Amuc_2034, Methylmalonyl-CoA carboxytransferase in Akkermansia muciniphila [B2UP73]

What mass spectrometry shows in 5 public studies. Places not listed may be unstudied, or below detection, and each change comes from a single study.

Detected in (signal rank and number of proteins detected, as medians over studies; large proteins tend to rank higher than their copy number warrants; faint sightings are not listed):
cultured cells | no. 140 of 710 (3 studies, 110 to 190)
feces (Mus musculus with Bacteroides caecimuris with Akkermansia muciniphila) | no. 1300 of 3900 (1 study)

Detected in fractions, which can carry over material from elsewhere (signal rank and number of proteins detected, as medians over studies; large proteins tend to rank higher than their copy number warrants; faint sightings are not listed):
cultured cells, extracellular vesicles | no. 260 of 1200 (1 study)

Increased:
added Akkermansia muciniphila vs Bacteroides caecimuris alone, in control mice, in feces of gnotobiotic mice colonized with Bacteroides caecimuris: quantified only in wild type, +Akkermansia (n=6)
added Akkermansia muciniphila vs Bacteroides caecimuris alone, in Hsp60-deleted mice, in feces of gnotobiotic mice colonized with Bacteroides caecimuris: quantified only in Hsp60 deletion, +Akkermansia (n=6)